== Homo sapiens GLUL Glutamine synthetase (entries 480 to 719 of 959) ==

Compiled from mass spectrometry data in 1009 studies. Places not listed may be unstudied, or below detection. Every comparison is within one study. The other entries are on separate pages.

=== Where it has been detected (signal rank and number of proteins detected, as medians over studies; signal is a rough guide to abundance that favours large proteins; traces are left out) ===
* DLD-1 cells	rank 4100 of 9300 (2 studies, 3700 to 4500)
* bladder cancer cell lines	rank 2900 of 4900 (1 study)
* left atrium	rank 3100 of 5300 (1 study)
* MAST109 cells	rank 4000 of 8700 (1 study)
* monocyte-derived mature dendritic cells (Homo sapiens with Human alphaherpesvirus 2)	rank 2700 of 3900 (1 study)
* 2-cell embryo	rank 3400 of 6100 (1 study)
* BeWo b30 cells	rank 2700 of 4000 (1 study)
* Mast97 cells	rank 4000 of 8700 (1 study)
* gastric cancer cell lines	rank 3800 of 7500 (1 study)
* NB4 cells	rank 3400 of 6000 (1 study)
* CaOV3 cells	rank 3100 of 5000 (1 study)
* ARPE-19 cells	rank 4000 of 8300 (1 study)
* intermediate monocytes	rank 2800 of 4100 (1 study)
* bone marrow plasma cells	rank 3100 of 4900 (2 studies, 2200 to 3900)
* OV81.2 cells	rank 3700 of 7200 (1 study)
* iPSC-derived cardiomyocyte differentiation culture	rank 2900 of 4400 (1 study)
* HCCLM3 cells	rank 3400 of 5800 (1 study)
* SKM-1 cells	rank 3400 of 6000 (1 study)
* 1BR3-hTERT cells	rank 3800 of 7400 (1 study)
* embryoid bodies	rank 3800 of 7200 (1 study)
* cancer cell lines	rank 3600 of 6600 (1 study)
* HK-2 cells (Homo sapiens with Severe acute respiratory syndrome coronavirus 2)	rank 2900 of 4300 (1 study)
* iPSC-derived myoblasts	rank 3400 of 5700 (1 study)
* lentoid bodies	rank 4200 of 8700 (1 study)
* RPE-1 cells	rank 3000 of 4600 (1 study)
* HEK293T cells (Homo sapiens with Severe acute respiratory syndrome coronavirus 2)	rank 3300 of 5200 (1 study)
* SK-N-BE(2)-C cells	rank 3100 of 4700 (1 study)
* RH36 cells	rank 3000 of 4300 (1 study)
* right atrium	rank 3300 of 5300 (1 study)
* ML-2 cells	rank 3500 of 5800 (1 study)
* OVSAHO cells	rank 3200 of 5000 (1 study)
* NIH:OVCAR-3 cells	rank 3200 of 4900 (1 study)
* A549 cells	rank 3900 of 7300 (6 studies, 2500 to 4400)
* Huh7 cells (Homo sapiens with MERS coronavirus)	rank 3800 of 6900 (1 study)
* RCC4 cells	rank 3700 of 6300 (1 study)
* KCNR cells	rank 4400 of 8700 (1 study)
* OECM-1 cells	rank 3800 of 6700 (1 study)
* KM12SM cells	rank 3800 of 6700 (1 study)
* renal proximal tubular epithelial cells	rank 4100 of 7500 (1 study)
* HUVEC-CS cells	rank 3600 of 5900 (1 study)
* MFM223 and MDA-MB-231 cells	rank 4000 of 6900 (1 study)
* KYSE-270 cells	rank 4300 of 8300 (1 study)
* OCI-AML2 cells	rank 3700 of 6100 (1 study)
* peripheral blood leukemia cells	rank 3600 of 5600 (2 studies, 3300 to 3800)
* germinal vesicle oocytes	rank 3700 of 6000 (1 study)
* MDA-MB-231 cells	rank 4000 of 7000 (9 studies, middle half 2800 to 4400)
* LPS141 cells	rank 3900 of 6600 (1 study)
* peripheral blood mononuclear cells	rank 3900 of 6500 (2 studies, 3400 to 4400)
* renal proximal tubular epithelial cells (Homo sapiens with BK polyomavirus)	rank 4200 of 7500 (1 study)
* cardiac organoids	rank 3500 of 5200 (2 studies, 2600 to 4400)
* HT-1080 cells	rank 4400 of 8200 (1 study)
* HMy2.C1R cells	rank 4300 of 7700 (1 study)
* A375 cells	rank 3900 of 6400 (2 studies, 3100 to 4800)
* LS1034 cells	rank 4400 of 7900 (1 study)
* VCaP cells	rank 4100 of 7100 (1 study)
* Calu-3 cells (Homo sapiens with Severe acute respiratory syndrome coronavirus 2)	rank 4300 of 7400 (3 studies, 3600 to 4500)
* SIG-M5 cells	rank 3800 of 5800 (1 study)
* IMR-90 cells	rank 4400 of 7500 (1 study)
* osteoblasts	rank 4300 of 7100 (1 study)
* Calu-3 cells	rank 4400 of 7400 (2 studies)
* vertebra bone marrow	rank 3800 of 5400 (1 study)
* iPSC-derived midbrain progenitor cells	rank 4300 of 6700 (1 study)
* PEO1 cells	rank 4100 of 6300 (1 study)
* SK-MEL-2 cells	rank 4200 of 6600 (1 study)
* HaCaT cells (Homo sapiens with Human alphaherpesvirus 1)	rank 4000 of 5800 (1 study)
* iPSC-derived cardiac cells	rank 4400 of 6800 (1 study)
* colon cancer cells	rank 4200 of 6100 (1 study)
* SK-MEL-28 cells	rank 5500 of 11000 (1 study)
* JHOC-5 cells	rank 4400 of 6900 (2 studies, 3400 to 5400)
* kidney tubular epithelial cells	rank 5100 of 9200 (1 study)
* osteosarcoma cells	rank 4500 of 7100 (1 study)
* liver sinusoidal endothelial cells	rank 4500 of 6800 (1 study)
* cholangiocytes	rank 4800 of 7500 (1 study)
* K029A cells	rank 4500 of 6600 (1 study)
* A549 cells (Homo sapiens with Influenza A virus)	rank 5200 of 8800 (2 studies, 4700 to 5800)
* NCI-H1568 cells	rank 4700 of 7200 (1 study)
* mammary xenograft tumor (Homo sapiens with Mus musculus)	rank 5100 of 8100 (1 study)
* umbilical vein endothelial cells	rank 4600 of 6700 (1 study)
* GP2d cells	rank 4600 of 6700 (1 study)
* T-ALL cells	rank 4900 of 7500 (1 study)
* HUVEC	rank 5400 of 8900 (2 studies, 4800 to 5900)
* U-87 MG cells	rank 4900 of 7400 (1 study)
* KBM-7 cells	rank 5000 of 7500 (1 study)
* OPM-2 cells	rank 5100 of 8100 (1 study)
* brain endothelial cells	rank 5400 of 8500 (1 study)
* PANC-1 cells	rank 5400 of 8200 (2 studies, 5300 to 5600)
* SK-MEL-147 cells	rank 5400 of 8000 (1 study)
* valve interstitial cells	rank 5300 of 7600 (1 study)
* aortic endothelial cells	rank 5700 of 8600 (1 study)
* TT cells	rank 5600 of 8100 (1 study)
* JJN-3 cells	rank 5700 of 8400 (1 study)
* lung endothelial cells	rank 5800 of 8500 (1 study)
* kidney endothelial cells	rank 5900 of 8500 (1 study)

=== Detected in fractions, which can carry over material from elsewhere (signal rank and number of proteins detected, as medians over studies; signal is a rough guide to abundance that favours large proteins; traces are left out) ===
* retina, lysis buffer extract	rank 31 of 4400 (1 study)
* frontal cortex, high-speed pellet	rank 27 of 1100 (1 study)
* angular gyrus, sarkosyl-insoluble fraction	rank 78 of 7500 (1 study)
* frontal cortex, sarkosyl-insoluble fraction	rank 43 of 2100 (1 study)
* hippocampus, lysis buffer extract	rank 69 of 4300 (1 study)
* retina, RIPA buffer extract	rank 79 of 4600 (1 study)
* white matter, extracellular vesicles	rank 110 of 3500 (1 study)
* MCF10A cells, extracellular vesicles	rank 70 of 1300 (2 studies, 59 to 80)
* Brodmann area 39 cortex, sarkosyl-insoluble fraction	rank 67 of 1200 (1 study)
* brain, total lysate	rank 66 of 1100 (1 study)
* frontal cortex, aggregate-depleted supernatant	rank 95 of 1500 (1 study)
* prefrontal cortex, large extracellular vesicles	rank 80 of 1100 (1 study)
* hippocampus, RIPA buffer extract	rank 170 of 4200 (1 study)
* brain, extracellular vesicles	rank 180 of 2400 (2 studies, 130 to 220)
* blood, depleted of abundant proteins	rank 140 of 1100 (1 study)
* brain, sarkosyl-insoluble fraction	rank 210 of 2500 (1 study)
* HEK293T cells, gel filtration complex fractions	rank 170 of 1500 (1 study)
* angular gyrus, Sarkosyl-soluble fraction	rank 290 of 4000 (1 study)
* prefrontal cortex, small extracellular vesicles	rank 100 of 440 (1 study)
* cerebral cortex, sarkosyl-insoluble fraction	rank 240 of 1800 (1 study)
* circulating angiogenic cells, culture medium	rank 190 of 1100 (1 study)
* liver, mitochondria	rank 130 of 480 (1 study)
* HCC4018 cells, culture medium	rank 230 of 1500 (1 study)
* nasal epithelial cells, mucus	rank 410 of 4000 (1 study)
* spinal cord, synaptoneurosomes	rank 490 of 5500 (1 study)
* substantia nigra, neuromelanin granules	rank 300 of 1800 (1 study)
* liver, RIPA-soluble fraction	rank 340 of 2200 (1 study)
* HepaRG cells, culture medium	rank 180 of 640 (1 study)
* substantia nigra pars compacta, neuromelanin granules	rank 250 of 1200 (1 study)
* gastric mucus, mucus	rank 230 of 970 (1 study)
* BxPC-3 cells, culture medium	rank 380 of 2600 (1 study)
* middle frontal gyrus, membranes	rank 320 of 1700 (1 study)
* HEK293F cells, cytoplasm	rank 600 of 5700 (1 study)
* HEK293T cells, microsomes	rank 650 of 6400 (1 study)
* HBEC34-KT cells, culture medium	rank 310 of 1400 (1 study)
* ascites, extracellular vesicles	rank 460 of 2900 (1 study)
* U937 cells, culture medium	rank 400 of 2100 (1 study)
* glioblastoma cells, culture medium	rank 430 of 2300 (1 study)
* brain, extracellular matrix	rank 320 of 1200 (1 study)
* bronchial epithelial cells, mucus	rank 570 of 4000 (1 study)
* brain white matter, myelin	rank 620 of 4600 (1 study)
* H2228 cells, culture medium	rank 340 of 1300 (1 study)
* cerebral cortex, synaptoneurosomes	rank 710 of 5400 (1 study)
* cingulate gyrus, sarkosyl-insoluble fraction	rank 320 of 1100 (1 study)
* bronchoalveolar lavage fluid, depleted of abundant proteins	rank 400 of 1700 (1 study)
* HEK293F cells, cytosol	rank 540 of 2900 (1 study)
* retina, extracellular vesicles	rank 360 of 1300 (1 study)
* NCI-H2081 cells, culture medium	rank 400 of 1400 (1 study)
* retinal pigment epithelium, mitochondria-enriched fraction	rank 750 of 4100 (1 study)
* SW480 cells, culture medium	rank 830 of 5100 (1 study)
* HEK293T cells, extracellular vesicles	rank 550 of 2100 (3 studies, 520 to 1200)
* pancreatic ductal adenocarcinoma cells, secretome	rank 680 of 3100 (1 study)
* MEG-01 cells, secretome	rank 610 of 2300 (1 study)
* liver, microsomes	rank 790 of 3800 (1 study)
* HEK293 cells, culture medium	rank 660 of 2500 (1 study)
* cerebral cortex, microvessels	rank 1000 of 6100 (1 study)
* ASC52telo cells, extracellular vesicles	rank 820 of 3700 (1 study)
* Huh7 cells, cytoplasm	rank 1100 of 5700 (1 study)
* fibroblasts, cytosol (Homo sapiens with Murine respirovirus)	rank 1100 of 5900 (1 study)
* colorectal cancer organoids, culture medium	rank 870 of 3700 (1 study)
* K562 cells, NP-40-soluble fraction	rank 1100 of 5400 (1 study)
* Expi293F cells, extracellular vesicles	rank 800 of 2900 (1 study)
* fibroblasts, cytosol	rank 1200 of 6100 (1 study)
* HEK293 cells, cytosol	rank 1000 of 3500 (1 study)
* iPSC-derived astrocytes, extracellular vesicles (Homo sapiens with JC polyomavirus)	rank 1000 of 3600 (1 study)
* HEK293 cells, soluble fraction	rank 1200 of 4300 (1 study)
* neuroblastoma xenograft, plasma membrane	rank 1200 of 4400 (1 study)
* LS1034 cells, culture medium	rank 1500 of 5700 (1 study)
* IMR-90 cells, soluble fraction	rank 2100 of 7100 (1 study)

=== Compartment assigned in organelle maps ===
* cytosol	HEK293 cells, SGBS preadipocytes, iNeurons, HaCaT cells

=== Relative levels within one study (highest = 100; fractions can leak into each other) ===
* prostate cancer cell lines 100, liver cancer cell lines 82, autonomic ganglia cancer cell lines 58, large intestine cancer cell lines 52, down to biliary tract cancer cell lines 16
* RERF-LC-KJ cells 100, PC-3 cells 16, ABC-1 cells 15
* HCC70 cells 100, SK-BR-3 cells 83, HCC1187 cells 36, HCC1569 cells 36, down to HCC1954 cells 21
* HCC1419 cells 100, CAL-51 cells 78, HCC1143 cells 47, MCF7 cells 28, down to SUM149PT cells 18
* hepatocytes 100, Kupffer cells 41, liver sinusoidal endothelial cells 2, hepatic stellate cells 2
* induced pluripotent stem cells 100, HT-29 cells 59, RKO cells 47
* embryonic stem cells 100, foreskin fibroblasts 66, embryoid bodies 47
* MDA-MB-415 cells 100, HCC1937 cells 29, T47D cells 22, BT-20 cells 17, down to MCF7 cells 5
* U-937 cells 100, KG-1a cells 75, UT-7 cells 69, PL-21 cells 63, down to THP-1 cells 4
* SK-MEL-1 cells 100, G-361 cells 96, RPMI-7951 cells 29, SK-MEL-3 cells 25, down to SH-4 cells 2
* BE-13 cells 100, P12-ICHIKAWA cells 99, MOLT-16 cells 95, PEER cells 85, down to TANOUE cells 12
* SU.86.86 cells 100, KYSE-270 cells 41, TT cells 20, COR-L24 cells 14
* Jurkat cells 100, HEK293T cells 91, SK-N-AS cells 34, CAL-33 cells 22
* adipocytes 100, white adipose tissue 76, stromal vascular fraction 27
* HEK293T cells 100, RPE1 cells 31, HCT116 cells 28, U2OS cells 6
* SNU-182 cells 100, Huh7 cells 39, Hep3B cells 28, HuH-1 cells 27, down to HLF cells 4
* K562 cells 100, Jurkat cells 62, BLM cells 35, A431 cells 17, down to SK-MEL-147 cells 7
* HPAC cells 100, SW1990 cells 22, PANC-1 cells 4
* Jurkat cells 100, HepG2 cells 37, HEK293 cells 27, LNCaP cells 13, down to A549 cells 1
* SNU-182 cells 100, Huh7 cells 39, Hep3B cells 28, HuH-1 cells 27, down to PH5CH-LTm cells 2
* pancreatic stellate cells 100
* KURAMOCHI cells 100, IGROV1 cells 60, CaOV3 cells 36, NIH:OVCAR-3 cells 31, down to SK-OV-3 cells 11
* fractions of neural stem cells: cytosol 100, whole 78, nucleus 19
* MOLM-16 cells 100, K562 cells 71, NOMO-1 cells 29
* MCF10A cells 100, MDA-MB-231 cells 3, BT-549 cells 3
* fractions of HEK293T cells: whole 100, microsomes 96, REEP5-positive ER membrane vesicles 46

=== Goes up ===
* 6 Gy irradiation (48 h) vs untreated, in PBRM1 knockout cells [human 1BR3-hTERT immortalized fibroblasts]: 1.4-fold (n=2)
* osteogenic induction for 14 days vs growth medium (day 0), mock control cells [human ASC/TERT1 adipose-derived mesenchymal stem cells carrying an empty vector]: 1.7-fold (n=3)
* osteogenic induction for 14 days vs growth medium (day 0), control shRNA cells [human ASC/TERT1 adipose-derived mesenchymal stem cells carrying a control shRNA vector]: 1.6-fold (n=3)
* leukocyte adhesion deficiency vs healthy [purified blood neutrophil granulocytes from humans]: 2-fold (n=3)
* adipogenic differentiation (14 days) vs undifferentiated [human bone marrow-derived mesenchymal stromal cells expanded in culture]: 21-fold (n=5)
* DZNep vs vehicle, mock-infected [primary normal human bronchial epithelial cells (NHBE) grown in culture]: 2.9-fold (n=6)
* DZNep vs vehicle, SARS-CoV infected [primary normal human bronchial epithelial cells (NHBE) grown in culture]: 2-fold (n=6)
* DZNep vs vehicle, SARS-CoV-2 infected [primary normal human bronchial epithelial cells (NHBE) grown in culture]: 2.3-fold (n=6)
* SARS-CoV infection vs mock, both vehicle-treated [primary normal human bronchial epithelial cells (NHBE) grown in culture]: 4.1-fold (n=6)
* SARS-CoV-2 infection vs mock, both vehicle-treated [primary normal human bronchial epithelial cells (NHBE) grown in culture]: 5.1-fold (n=6)
* 20 µM E2 vs untreated [human BT474 breast cancer cells]: 2.4-fold (n=4)
* complicated lesion vs healthy artery [human carotid artery tissue]: quantified only in Complicated lesion (n=5)
* complicated lesion vs atheromatous plaque [human carotid artery tissue]: quantified only in Complicated lesion (n=5)
* day 25 vs day 0 of differentiation [human cerebral organoids derived from stem cells]: 1.4-fold (n=4)
* day 43 vs day 0 of differentiation [human cerebral organoids derived from stem cells]: 1.5-fold (n=4)
* day 70 vs day 0 of differentiation [human cerebral organoids derived from stem cells]: 1.7-fold (n=4)
* day 120 vs day 0 of differentiation [human cerebral organoids derived from stem cells]: 1.7-fold (n=4)
* subarachnoid hemorrhage vs control [cerebrospinal fluid from human patients]: 2.3-fold (n=4)
* doxycycline-induced EWSR1-FLI1 knockdown vs untreated [human CHLA-10 Ewing sarcoma cells with doxycycline-inducible EWSR1-FLI1 shRNA]: 1.5-fold (n=3)
* colorectal cancer tumor vs adjacent normal tissue [colon tissue from colorectal cancer patients]: 1.5-fold (n=45)
* Torin plus CK2 inhibitor vs Torin alone [cultured human cells (FamC set)]: 1.3-fold (n=4)
* 90 days of differentiation vs undifferentiated stem cells [human neocortex-derived neuroepithelial stem cell cultures]: 2.9-fold (n=3)
* rosiglitazone vs solvent control [adipocytes differentiated in culture from stromal vascular fraction cells of human subcutaneous adipose tissue]: 20-fold (n=7)
* 3D bioreactor vs 2D plate culture, exomeres [conditioned medium of human DiFi colorectal cancer cells]: 4-fold (n=3)
* toxic epidermal necrolysis vs healthy skin [pan-cytokeratin-positive keratinocytes laser-microdissected from FFPE skin biopsies of people]: quantified only in TEN (n=5)
* orthochromatic stage vs polychromatophilic stage [FACS-sorted erythroid cells from in vitro differentiation of human CD34+ hematopoietic stem and progenitor cells]: 5.2-fold (n=4)
* hydrocortisone (2.75 µM, 48 h) vs vehicle [human H1944 lung adenocarcinoma cells grown after hormone deprivation]: 2.1-fold (n=3)
* IL-1β vs vehicle control [culture medium of human HaCaT keratinocytes]: 2.9-fold (n=5)
* chloroquine vs untreated [human Hap1 cells]: 1.3-fold (n=2)
* IFNγ vs untreated [human HAP1 wild-type cells]: 1.8-fold (n=3)
* IFNγ vs untreated, in TAP2 knockout cells [human HAP1 TAP2 knockout cells]: 1.8-fold (n=3)
* gefitinib-resistant HCC827/GR vs parental HCC827 [human HCC827 lung adenocarcinoma cells]: 1.6-fold (n=3)
* BRG1 knockout after 8 months vs early time point [human HCT116 colorectal cancer cells]: 1.5-fold (n=2)
* CB039 (24 h) vs DMSO [human HCT-116 colon cancer cells]: 1.7-fold (n=4)
* auxin-induced UPF1 depletion (15 h) vs DMSO [human HCT116 cells with auxin-inducible degron-tagged UPF1]: 1.5-fold (n=5)
* auxin-induced UPF1 depletion (18 h) vs DMSO [human HCT116 cells with auxin-inducible degron-tagged UPF1]: 1.7-fold (n=5)
* auxin-induced UPF1 depletion (24 h) vs DMSO [human HCT116 cells with auxin-inducible degron-tagged UPF1]: 2.4-fold (n=4)
* CSC-enriched spheroids in serum-free 3D culture vs adherent parental cells in serum-containing medium [human HCT116 colorectal cancer cells]: 3.3-fold (n=3)
* KRAS G12D vs wild-type KRAS expression [human HEK293 Flp-In T-REx cells with tetracycline-induced KRAS-APEX2 fusion]: 1.7-fold (n=3)
* MG132 vs untreated, in wild type [mitochondria isolated from human HEK293 cells]: 5.4-fold (n=3)
* MFN2 knockout vs wild type [human HEK293 cells]: 1.7-fold (n=5)
* COX6B1 knockout vs wild type [human HEK293 cells]: 2.1-fold (n=3)
* MLN4924 (2 µM, 24 h) vs DMSO [human HEK293T cells]: 1.7-fold (n=3)
* 14 days on 2D polystyrene vs day 0 [CD34-positive hematopoietic stem cells from mobilized peripheral blood of healthy donors, expanded in vitro]: 5.7-fold (n=4)
* 14 days on 3D PDMS scaffolds vs day 0 [CD34-positive hematopoietic stem cells from mobilized peripheral blood of healthy donors, expanded in vitro]: 4.4-fold (n=4)
* 10 µM tebufenpyrad (24 h) vs DMSO solvent control [culture medium of differentiated human HepaRG cells]: 3.6-fold (n=3)
* day 12 of hepatogenic differentiation vs day 0 undifferentiated [human induced pluripotent stem cells undergoing hepatogenic differentiation]: 7.4-fold (n=4)
* day 12 of HC3X differentiation vs day 0 undifferentiated [human induced pluripotent stem cells undergoing hepatogenic differentiation]: 5.5-fold (n=4)
* day 20 of HC3X differentiation vs day 0 undifferentiated [human induced pluripotent stem cells undergoing hepatogenic differentiation]: 31-fold (n=4)
* HNF4A SUMO consensus motif mutant (K365R, D367A) vs wild type, at day 9 [hepatic progenitor cells (day 9 of differentiation) derived from human embryonic stem cells]: 2.4-fold (n=4)
* simvastatin (25 µM, 48 h) vs vehicle control [human HepG2 cells]: quantified only in simvastatin (n=3, technical repeats)